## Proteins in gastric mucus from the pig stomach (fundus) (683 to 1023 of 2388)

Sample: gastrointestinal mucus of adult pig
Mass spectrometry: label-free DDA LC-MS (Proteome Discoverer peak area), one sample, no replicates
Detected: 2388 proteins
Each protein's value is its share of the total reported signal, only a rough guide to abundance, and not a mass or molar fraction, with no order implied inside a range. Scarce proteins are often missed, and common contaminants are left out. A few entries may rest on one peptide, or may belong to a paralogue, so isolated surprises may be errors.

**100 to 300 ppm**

| Gene name | Protein id | Name |
| --- | --- | --- |
| A0A287A3T6 | A0A287A3T6 | Ig-like domain-containing protein |
| A0A480RQR3 | A0A480RQR3 | Arylamine N-acetyltransferase 1 isoform b |
| ACADL | P79274 | Long-chain specific acyl-CoA dehydrogenase, mitochondrial |
| ACSL4 | A0A287BK93 | Acyl-CoA synthetase long chain family member 4 |
| ADH5 | A0A5G2QES7 | Uncharacterized protein |
| AGO1 | A0A5G2RBA6 | Argonaute RISC component 1 |
| AGO2 | A0A287AY99 | Protein argonaute-2 |
| AKAP1 | A0A287BLS6 | Tudor domain-containing protein |
| ANKRD22 | F1SCY9 | Ankyrin repeat domain 22 |
| AP1M2 | I3LE99 | AP-1 complex subunit mu-2 |
| APIP | A0A5G2QPH4 | APAF1 interacting protein |
| APMAP | A0A287A6K7 | Adipocyte plasma membrane associated protein |
| ARL1 | Q52NJ5 | ADP ribosylation factor like GTPase 1 |
| BCAP31 | F1S2A8 | B cell receptor associated protein 31 |
| CAB39 | F1SMX5 | Calcium-binding protein 39 |
| CALM3 | A0A287AHS0 | Uncharacterized protein |
| CAPN13 | A0A287BG59 | Calpain 13 |
| CAST | A0A288CFT7 | Calpastatin |
| CAT | F1SGS9 | Catalase |
| CCT4 | F1SQN1 | T-complex protein 1 subunit delta |
| CD63 | A0A5G2QAW2 | CD63 molecule |
| CFB | Q03710 | Complement factor B |
| CLIC6 | A0A287BT58 | Chloride intracellular channel protein |
| COL18A1 | A0A5G2R4W0 | Collagen type XVIII alpha 1 chain |
| COL6A1 | A0A5G2Q7R0 | Collagen type VI alpha 1 chain |
| COX5B | Q5S3G4 | Cytochrome c oxidase subunit 5B, mitochondrial |
| CPT2 | F1S764 | Carn_acyltransf domain-containing protein |
| CRAT | A0A286ZRC3 | Carnitine O-acetyltransferase |
| DDX5 | A0A286ZU00 | DEAD-box helicase 5 |
| DHRS4 | Q8WNV7 | Dehydrogenase/reductase SDR family member 4 |
| DPP3 | F1RU52 | Dipeptidyl peptidase 3 |
| DSG2 | A0A287ATF2 | Desmoglein 2 |
| DSTN | P60982 | Destrin |
| ECPAS | F1SNC6 | Ecm29 proteasome adaptor and scaffold |
| EHD1 | A0A5G2RHH2 | EH domain containing 1 |
| EIF2A | F1SJN5 | Eukaryotic translation initiation factor 2A |
| EIF2B1 | A0A286ZJA8 | Eukaryotic translation initiation factor 2B subunit alpha |
| EIF4B | A0A287AT83 | Eukaryotic translation initiation factor 4B |
| EIF5A | A0A286ZUV8 | Uncharacterized protein |
| EIF5B | I3L8K4 | Eukaryotic translation initiation factor 5B |
| EPS8L3 | A0A5G2R468 | EPS8 like 3 |
| ERH | A0A5G2QSB8 | Enhancer of rudimentary homolog |
| FAM107A | I3LS93 | Uncharacterized protein |
| FARP1 | A0A5G2QPS5 | FERM, ARH/RhoGEF and pleckstrin domain protein 1 |
| FDPS | A0A5G2QST4 | Farnesyl diphosphate synthase |
| FKBP15 | F1SN89 | Peptidylprolyl isomerase |
| FNTA | A0A287AB08 | Farnesyltransferase, CAAX box, alpha |
| FTH1 | A0A287AL10 | Ferritin |
| FUS | K7GSY7 | FUS RNA binding protein |
| FUT2A | A0A287BC90 | L-Fucosyltransferase |
| GALNT3 | F1RPN0 | Polypeptide N-acetylgalactosaminyltransferase |
| GALNT4 | A0A5G2R0V1 | Uncharacterized protein |
| GC | A0A287AHK1 | GC vitamin D binding protein |
| GDPD3 | I3LJS4 | Glycerophosphodiester phosphodiesterase domain containing 3 |
| GPX2 | F1SA58 | Glutathione peroxidase |
| HMGCL | I3LIL5 | 3-hydroxy-3-methylglutaryl-CoA lyase |
| HSD17B11 | A0A5G2QNX0 | Hydroxysteroid 17-beta dehydrogenase 11 |
| HSD17B4 | I3LEF8 | Hydroxysteroid 17-beta dehydrogenase 4 |
| IDH3G | F1S297 | Isocitrate dehydrogenase |
| ILF2 | K7GS49 | Interleukin enhancer-binding factor 2 |
| IMPA1 | A0A5G2Q9Z0 | Inositol monophosphatase 1 |
| ITIH4 | A0A5G2QEW1 | Inter-alpha-trypsin inhibitor heavy chain H4 |
| ITM2B | A0A5G2RGV2 | Integral membrane protein 2B |
| KARS | F1S458 | Lysine--tRNA ligase |
| KTN1 | A0A287BSL5 | Kinectin 1 |
| LOC100518097 | I3L7E2 | SH2 domain-containing protein |
| LOC100624650 | A0A287AW71 | Large ribosomal subunit protein uL6 |
| LOC106510200 | A0A5G2R4D9 | Glutathione S-transferase |
| LTF | A0A5G2QUQ4 | Lactotransferrin |
| LUM | F1SQ09 | Lumican |
| MARCKSL1 | A0A287B4N8 | MARCKS like 1 |
| MARS | A0A286ZP57 | Methionyl-tRNA synthetase |
| MT-ATP6 | Q35915 | ATP synthase F(0) complex subunit a |
| MX2 | A7VK00 | Interferon-induced GTP-binding protein Mx2 |
| MYBBP1A | A0A287BBE4 | MYB binding protein 1a |
| MYOF | F1SC82 | Myoferlin |
| NAGLU | A0A5G2QHV1 | N-acetyl-alpha-glucosaminidase |
| NARS | A0A287A133 | Asparaginyl-tRNA synthetase |
| NDUFA10 | F1SIS9 | NADH dehydrogenase [ubiquinone] 1 alpha subcomplex subunit 10, mitochondrial |
| NDUFB6 | F6Q0K3 | NADH dehydrogenase [ubiquinone] 1 beta subcomplex subunit 6 |
| NDUFC2 | A0A480JRW3 | NADH dehydrogenase ubiquinone 1 subunit C2 |
| NUMA1 | A0A287BP49 | Nuclear mitotic apparatus protein 1 |
| OAS1 | Q29599 | 2'-5'-oligoadenylate synthase 1 |
| ORMDL3 | A0A286ZIU3 | ORM1-like protein |
| PDCD6IP | A0A287A5B4 | BRO1 domain-containing protein |
| PDLIM5 | A0A287A1G4 | PDZ and LIM domain 5 |
| PFKL | A0A286ZZL7 | 6-phosphofructokinase |
| PFKP | F1RX49 | 6-phosphofructokinase |
| PICALM | A0A286ZVR5 | Phosphatidylinositol binding clathrin assembly protein |
| PPP2CA | P67776 | Serine/threonine-protein phosphatase 2A catalytic subunit alpha isoform |
| PSMA2 | I3LAB6 | Proteasome subunit alpha type |
| PSMA7 | A0A287AT18 | Proteasome subunit alpha type |
| PSMB9 | Q2PYM7 | Proteasome subunit beta |
| PSMC6 | A0A286ZXG4 | Proteasome 26S subunit, ATPase 6 |
| PSME3 | A0A5G2RBV1 | Proteasome activator complex subunit 3 |
| PSPC1 | F1RN28 | Paraspeckle component 1 |
| PTBP3 | A0A287BD22 | Polypyrimidine tract binding protein 3 |
| PYGB | A0A5G2QYQ7 | Glycogen phosphorylase B |
| RAB13 | F1RFW5 | Uncharacterized protein |
| RCC2 | F1SUQ8 | Regulator of chromosome condensation 2 |
| RPL10A | A0A287BSA8 | Ribosomal protein |
| RUVBL1 | F1SPF6 | RuvB-like helicase |
| S100A8 | C3S7K5 | Protein S100 |
| S100A9 | F6Q697 | Uncharacterized protein |
| SDCBP2 | A0A5G2QRN9 | Syndecan binding protein 2 |
| SEC11C | F1SM56 | Signal peptidase complex catalytic subunit SEC11 |
| SEPHS1_tv1 | K9IVF4 | Selenide, water dikinase 1 isoform 1 |
| SEPTIN6 | K7GQ44 | Septin 6 |
| SEPTIN7 | A0A286ZW33 | Septin 7 |
| SERPINA1 | F1SCF0 | Alpha-1-antitrypsin |
| SERPINC1 | A0A5G2QUE0 | Uncharacterized protein |
| SF3A3 | A0A5G2QSK9 | Splicing factor 3a subunit 3 |
| SGPL1 | A0A5G2RB20 | Sphingosine-1-phosphate lyase 1 |
| SI | I3LI68 | Sucrase-isomaltase, intestinal |
| SLC1A5 | F1RM08 | Amino acid transporter |
| SLC22A18 | A0A5G2QPZ1 | Solute carrier family 22 member 18 |
| SLC44A2 | A0A2C9F3E8 | Choline transporter-like protein 2 |
| ST14 | F1S6D6 | Suppressor of tumorigenicity 14 protein homolog |
| STARD10 | A0A287A5S1 | StAR related lipid transfer domain containing 10 |
| STT3B | F1RRF2 | STT3 oligosaccharyltransferase complex catalytic subunit B |
| STX12 | A0A5G2QFC9 | Uncharacterized protein |
| STX7 | F1S3P8 | Syntaxin 7 |
| SUGT1 | A0A286ZQC1 | SGT1 homolog, MIS12 kinetochore complex assembly cochaperone |
| SULT1B1 | A0A287ADU1 | Sulfotransferase |
| TAP2 | F1RQ21 | Uncharacterized protein |
| TARS | A0A5G2R4G9 | Threonyl-tRNA synthetase |
| TFRC | Q8HZV3 | Transferrin receptor protein 1 |
| TJP2 | F1SJE2 | Uncharacterized protein |
| TOMM40 | F1RM44 | Translocase of outer mitochondrial membrane 40 |
| TRIP10 | F1SCM9 | Thyroid hormone receptor interactor 10 |
| TSTA3 | A0A286ZUK6 | Tissue specific transplantation antigen P35B |
| UPF1 | A0A286ZYJ8 | UPF1 RNA helicase and ATPase |
| USO1 | A0A5G2R5V7 | USO1 vesicle transport factor |
| USP5 | A0A5G2R3H5 | Ubiquitin specific peptidase 5 |
| VAT1 | I3L9V2 | Synaptic vesicle membrane protein VAT-1 homolog |
| VDAC2 | Q9MZ15 | Non-selective voltage-gated ion channel VDAC2 |
| WARS | K9IVV5 | Tryptophan--tRNA ligase, cytoplasmic |
| XPO1 | A0A286ZTK1 | Exportin 1 |
| XPO5 | F1RRJ4 | Exportin 5 |

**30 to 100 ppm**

| Gene | Accession | Description |
| --- | --- | --- |
| A0A286ZNH2 | A0A286ZNH2 | Glutathione S-transferase |
| A0A286ZRV9 | A0A286ZRV9 | Ig-like domain-containing protein |
| A0A286ZYQ7 | A0A286ZYQ7 | Ig-like domain-containing protein |
| A0A288CFW1 | A0A288CFW1 | Cytochrome b5 heme-binding domain-containing protein |
| A0A5G2R7F0 | A0A5G2R7F0 | Glutathione S-transferase |
| ABCC1 | A0A287B6A6 | ATP binding cassette subfamily C member 1 |
| ACAA1 | A0A480UJ69 | 3-ketoacyl-CoA thiolase, peroxisomal isoform X1 |
| ACADSB | F1SED0 | Acyl-CoA dehydrogenase short/branched chain |
| ACSL3 | A0A287A6M3 | Acyl-CoA synthetase long chain family member 3 |
| ACSS1 | A0A287B7Q9 | Acetyl-coenzyme A synthetase 2-like, mitochondrial isoform 1 |
| ACYP2 | A0A5G2RBE9 | Acylphosphatase-2 |
| ADAM28 | A0A287AU30 | ADAM metallopeptidase domain 28 |
| ADK | A0A5G2RCX2 | Adenosine kinase |
| ADSL | A0A5G2QYT3 | Uncharacterized protein |
| AGT | F1RG45 | Angiotensinogen |
| AK3 | A0A5G2QPK4 | Adenylate kinase 3 |
| ALDH6A1 | A0A5G2RA17 | Aldehyde dehydrogenase 6 family member A1 |
| ANP32E | A0A286ZL69 | Uncharacterized protein |
| AP3M1 | A0A287AM27 | Adaptor related protein complex 3 subunit mu 1 |
| API5 | A0A480UJU4 | Apoptosis inhibitor 5 |
| ARPC1A | A0A287BN59 | Actin-related protein 2/3 complex subunit |
| ATP2A3 | O77696 | Sarcoplasmic/endoplasmic reticulum calcium ATPase 3 |
| BAG1 | A0A5G2R6S9 | BCL2 associated athanogene 1 |
| BCAP29 | A0A5G2QWU4 | B cell receptor associated protein 29 |
| BCKDHA | F1RHA0 | 2-oxoisovalerate dehydrogenase subunit alpha |
| BDH2 | A0A286ZSA7 | 3-hydroxybutyrate dehydrogenase 2 |
| BSG | A0A5G2QW86 | Uncharacterized protein |
| CAPNS1 | P04574 | Calpain small subunit 1 |
| CAPZB | A0A287AXJ3 | F-actin-capping protein subunit beta |
| CASK | A0A5G2RKB8 | Calcium/calmodulin dependent serine protein kinase |
| CASP3 | A0A287A3E4 | Caspase-3 |
| CDC37 | F6Q4F9 | Cell division cycle 37 |
| CHMP2A | I3LSS2 | Charged multivesicular body protein 2A |
| CHORDC1 | A0A5G2RFG4 | Cysteine and histidine-rich domain-containing protein 1 |
| CIB1 | F1SJX5 | Calcium and integrin binding 1 |
| CLU | Q29549 | Clusterin |
| CMAS | A0A5G2QLT5 | Cytidine monophosphate N-acetylneuraminic acid synthetase |
| CNP | A0A287A9L8 | 2',3'-cyclic-nucleotide 3'-phosphodiesterase |
| CNPY2 | F1SLY7 | Saposin B-type domain-containing protein |
| COPZ1 | A0A5G2QBJ4 | Coatomer protein complex subunit zeta 1 |
| COQ9 | A0A5G2QS58 | Coenzyme Q9 |
| CORO1B | F1RUX1 | Coronin |
| CPD | F1RN68 | Carboxypeptidase D |
| CPNE3 | A0A287BL47 | Copine 3 |
| CPNE8 | I3LB11 | Copine-8 |
| CPSF6 | A0A287AE56 | Cleavage and polyadenylation specific factor 6 |
| CRYZ | F6Q2A5 | Quinone oxidoreductase |
| CSE1L | I3L918 | Chromosome segregation 1 like |
| CTSS | A0A2C9F3B0 | Cathepsin S |
| CXADR | A0A286ZRH9 | Uncharacterized protein |
| CYCS | P62895 | Cytochrome c |
| DBNL | A0A287ADG1 | Drebrin like |
| DDX39A | A0A287BN69 | DExD-box helicase 39A |
| DHCR7 | I3LKI5 | 7-dehydrocholesterol reductase |
| DIABLO | F1RNS2 | Uncharacterized protein |
| DNAJB1 | F1SCF5 | J domain-containing protein |
| EIF2S2 | F1S4Y8 | Eukaryotic translation initiation factor 2 subunit beta |
| EIF3B | M3TYC1 | Eukaryotic translation initiation factor 3 subunit B |
| EIF3D | A0A5G2R9Q2 | Uncharacterized protein |
| EIF5 | A0A286ZZV4 | Uncharacterized protein |
| EMD | A0A0U2ETD0 | Emerin |
| EMILIN1 | A0A287BH14 | Elastin microfibril interfacer 1 |
| ENO2 | A0A287ANH6 | Enolase 2 |
| EPB41L4B | A0A287BLH0 | Erythrocyte membrane protein band 4.1 like 4B |
| EPRS | F1S9K5 | Bifunctional glutamate/proline--tRNA ligase |
| EPS8L2 | A0A286ZVR9 | EPS8 like 2 |
| ERO1A | B6CVD7 | ERO1-like protein alpha |
| FAU | P62863 | Small ribosomal subunit protein eS30 |
| FDFT1 | A0A5G2QVA5 | Farnesyl-diphosphate farnesyltransferase 1 |
| FER1L6 | A0A287ARP5 | Fer-1 like family member 6 |
| FIS1 | A0A287ADK7 | Mitochondrial fission 1 protein |
| FKBP4 | A0A5G2QVN7 | Uncharacterized protein |
| FYN | F1RZM8 | Tyrosine-protein kinase |
| GANAB | P79403 | Neutral alpha-glucosidase AB |
| GCN1 | F1RJK5 | GCN1 activator of EIF2AK4 |
| GLG1 | A0A5G2R7B7 | Golgi glycoprotein 1 |
| GLRX5 | F1SAR5 | Glutaredoxin 5 |
| Gne | Q30E20 | Bifunctional UDP-N-acetylglucosamine 2-epimerase/N-acetylmannosamine kinase isoform X1 |
| GPS1 | A0A287BSE8 | G protein pathway suppressor 1 |
| GSTM3 | F1S605 | Glutathione S-transferase |
| H2AFY | A0A287A402 | H2A histone family member Y |
| HACD3 | F1SJK6 | Very-long-chain (3R)-3-hydroxyacyl-CoA dehydratase |
| HAGH | A0A287AAI9 | Uncharacterized protein |
| HAT1 | A0A5G2QYN9 | Histone acetyltransferase 1 |
| HID1 | A0A5G2QA94 | HID1 domain containing |
| HMGB1 | A0A287BFU3 | High mobility group protein B1 |
| HMOX2 | A0A5G2RB64 | Heme oxygenase 2 |
| HNRNPH2 | A0A286ZWW2 | Heterogeneous nuclear ribonucleoprotein H2 |
| HNRNPR | M3V815 | Heterogeneous nuclear ribonucleoprotein R |
| IMMT | A0A5G2QM23 | Inner membrane mitochondrial protein |
| ITGA2 | F1SMF4 | Integrin subunit alpha 2 |
| KDELR2 | A0A5G2R5F8 | KDEL endoplasmic reticulum protein retention receptor 2 |
| KHDRBS1 | I3LP11 | KH RNA binding domain containing, signal transduction associated 1 |
| KHNYN | F1SGR7 | KH and NYN domain containing |
| KIF13B | F1RJP9 | Kinesin-like protein |
| LANCL2 | I3LIW1 | LanC like 2 |
| LARP1 | F1RQC5 | La ribonucleoprotein domain family member 1 |
| LARS | A0A5G2R6F2 | Leucyl-tRNA synthetase |
| LMO7 | A0A286ZVE6 | LIM domain 7 |
| LRPPRC | I3LIC2 | Leucine rich pentatricopeptide repeat containing |
| LRRFIP2 | A0A287A8Z2 | LRR binding FLII interacting protein 2 |
| LSM14A | F1RNW3 | Uncharacterized protein |
| LSM3 | F2Z5S4 | U6 snRNA-associated Sm-like protein LSm3 |
| LYN | F1RT53 | Tyrosine-protein kinase |
| MAN2B1 | F1SEY1 | Alpha-mannosidase |
| MAPRE1 | F6Q3L0 | Microtubule associated protein RP/EB family member 1 |
| MARK2 | A0A287ACD4 | Non-specific serine/threonine protein kinase |
| MATR3 | A0A286ZY21 | Uncharacterized protein |
| MISP3 | F1SD56 | Uncharacterized protein |
| MOB1A | A0A287AXK4 | MOB kinase activator 1A |
| MRPL44 | F1SR64 | 39S ribosomal protein L44, mitochondrial |
| MRPS26 | F1S8A5 | 28S ribosomal protein S26, mitochondrial |
| MYO10 | A0A5G2R7X7 | Myosin X |
| MYO18A | A0A5G2QIM9 | Unconventional myosin-XVIIIa |
| MYO1C | A0A5G2RI50 | Myosin IC |
| MYO1E | A0A287BEA3 | Myosin IE |
| NAP1L1 | A0A287B8W3 | Nucleosome assembly protein 1 like 1 |
| NDRG1 | A0A287BKE2 | N-myc downstream regulated 1 |
| NDUFA12 | F1SQP4 | NADH dehydrogenase [ubiquinone] 1 alpha subcomplex subunit 12 |
| NDUFS2 | A0A5G2R3N7 | NADH:ubiquinone oxidoreductase core subunit S2 |
| NDUFS8 | A0A286ZUN9 | NADH:ubiquinone oxidoreductase core subunit S8 |
| NDUFV1 | F1RVN1 | NADH dehydrogenase [ubiquinone] flavoprotein 1, mitochondrial |
| NQO1 | A0A5G2QTR3 | Uncharacterized protein |
| NSF | A0A5G2R0I8 | N-ethylmaleimide sensitive factor, vesicle fusing ATPase |
| NUDC | A0A287B8R2 | CS domain-containing protein |
| PABPC1 | F2Z557 | Polyadenylate-binding protein |
| PAFAH1B1 | A0A480UJL5 | Platelet-activating factor acetylhydrolase IB subunit alpha |
| PAK1 | A0A5K1VSS6 | P21 (RAC1) activated kinase 1 |
| PCBD2 | I3LUU1 | Uncharacterized protein |
| PCBP2 | A0A5G2QVL8 | Poly(rC) binding protein 2 |
| PDCD10 | F2Z5R5 | Programmed cell death 10 |
| PDXDC1 | A0A5G2R089 | Pyridoxal dependent decarboxylase domain containing 1 |
| PFKM | A0A287B7N8 | ATP-dependent 6-phosphofructokinase |
| PLAA | A0A287AFA4 | Phospholipase A2 activating protein |
| PLCD1 | I3L7K2 | Phosphoinositide phospholipase C |
| PMM2 | A0A5G2QI20 | Uncharacterized protein |
| PPP1R7 | F1SI09 | Uncharacterized protein |
| PPP2R5D | A0A287BGB1 | Protein phosphatase 2 regulatory subunit B'delta |
| PRKACA | A0A287ACC3 | cAMP-dependent protein kinase catalytic subunit alpha |
| PRKACB | P05383 | cAMP-dependent protein kinase catalytic subunit beta |
| PRKCD | I3LR85 | Protein kinase C delta type |
| PRPF8 | F1RHH8 | Pre-mRNA processing factor 8 |
| PRSS8 | A0A286ZNI7 | Serine protease 8 |
| PSMA4 | A0A5G2R1I2 | Proteasome subunit alpha 4 |
| PSMD14 | A0A480DPN6 | 26S proteasome non-ATPase regulatory subunit 14 |
| PSMD5 | A0A5G2RF17 | Proteasome 26S subunit, non-ATPase 5 |
| PURB | A0A287A4H2 | Purine rich element binding protein B |
| RANBP1 | A0A287BA60 | RAN binding protein 1 |
| RBBP4 | A0A5K1VU58 | Histone-binding protein RBBP4 |
| RBMX | F1RQ90 | RNA binding motif protein X-linked |
| RDH11 | F1SA24 | Uncharacterized protein |
| RPL18 | Q95342 | Large ribosomal subunit protein eL18 |
| RPL27 | A1XQU5 | Large ribosomal subunit protein eL27 |
| RPL28 | A0A287AJT7 | Ribosomal protein L28 |
| RPL30 | A0A287B6Y1 | 60S ribosomal protein L30 |
| RPL7 | A0A287A8T0 | Uncharacterized protein |
| RPS6 | F2Z5Q6 | 40S ribosomal protein S6 |
| RTN3 | F1RPY3 | Reticulon |
| S100A14 | F1SFV3 | Protein S100-A14 isoform X1 |
| SACM1L | I3LJB6 | Phosphatidylinositide phosphatase SAC1 isoform 1 |
| SDF4 | A0A286ZU24 | Stromal cell derived factor 4 |
| SEPTIN8 | F1RJU9 | Septin 8 |
| SF3B6 | F2Z5F1 | Splicing factor 3B subunit 6 |
| SLC12A6 | A0A287BJ04 | Solute carrier family 12 member 6 |
| SLC27A4 | F1RR85 | Solute carrier family 27 member 4 |
| SNRNP70 | A0A287AJ85 | Small nuclear ribonucleoprotein U1 subunit 70 |
| SNRPB2 | Q06A96 | U1 small nuclear ribonucleoprotein A |
| SNRPD3 | A0A5G2QV25 | Uncharacterized protein |
| SNX2 | A0A286ZUZ1 | Sorting nexin 2 |
| SP3 | A0A5G2R6N7 | Sp3 transcription factor |
| SPATS2 | A0A5G2R8I7 | Spermatogenesis associated serine rich 2 |
| SPCS3 | A0A287BQE3 | Signal peptidase complex subunit 3 |
| SRC | F1SEK8 | Tyrosine-protein kinase |
| SRP54 | F2Z5M9 | Signal recognition particle 54 kDa protein |
| SRSF4 | A0A287BH67 | Serine and arginine rich splicing factor 4 |
| SRSF6 | A0A5G2QSE6 | Uncharacterized protein |
| STK10 | A0A5G2Q7M0 | Serine/threonine kinase 10 |
| STOML2 | A0A5G2RMK5 | Stomatin like 2 |
| SULT2B1 | I3LRP8 | Sulfotransferase |
| SYTL2 | A0A287BLX4 | Synaptotagmin like 2 |
| TAX1BP3 | F2Z516 | Tax1-binding protein 3 |
| TC2N | F1SD88 | Tandem C2 domains nuclear protein isoform 1 |
| TGM2 | A0A5G2R416 | Transglutaminase 2 |
| TMEM109 | F1RIA7 | Transmembrane protein 109 |
| TNK1 | A0A5G2QU12 | Tyrosine kinase non receptor 1 |
| TRAPPC2L | A0A5G2R8W2 | Trafficking protein particle complex 2 like |
| TTC38 | A0A287AH70 | Tetratricopeptide repeat domain 38 |
| TXNL1 | A0A287AVP4 | Thioredoxin like 1 |
| UAP1 | A0A480KKH4 | UDP-N-acetylglucosamine pyrophosphorylase 1 |
| UBA7 | A0A287AVD7 | Ubiquitin like modifier activating enzyme 7 |
| UBE4A | A0A5G2QH63 | Uncharacterized protein |
| UFL1 | A0A287AKP6 | Uncharacterized protein |
| UGP2 | A0A481C881 | UTP--glucose-1-phosphate uridylyltransferase |
| UGT2A3 | A0A287A697 | UDP-glucuronosyltransferase |
| USP7 | F1RKZ6 | Ubiquitin specific peptidase 7 |
| VAPA | A0A287BBB5 | VAMP associated protein A |
| VPS13C | A0A5G2QD22 | Vacuolar protein sorting 13 homolog C |
| XPO7 | I3LJC4 | Exportin 7 |
| YES1 | A0A287BQX1 | Tyrosine-protein kinase |
| ZBTB22 | A0A287A1Y1 | Zinc finger and BTB domain containing 22 |
| ZBTB8OS | I3L7E1 | Protein archease isoform 1 |
| ZYX | F1SRV9 | Zyxin |